**SLC31A1 (High affinity copper uptake protein 1) in Sus scrofa**

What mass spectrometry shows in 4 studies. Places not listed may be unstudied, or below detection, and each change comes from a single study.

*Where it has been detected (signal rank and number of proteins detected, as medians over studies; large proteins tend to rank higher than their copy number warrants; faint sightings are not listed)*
* liver  #660 of 5600 (1 study)
* duodenum  #1300 of 3500 (1 study)
* cecum  #2000 of 3500 (1 study)
* pancreatic ductal organoids  #5000 of 8300 (1 study)

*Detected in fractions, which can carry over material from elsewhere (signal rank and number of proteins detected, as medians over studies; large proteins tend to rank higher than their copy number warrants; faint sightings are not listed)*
* seminal plasma, extracellular vesicles  #240 of 1800 (1 study)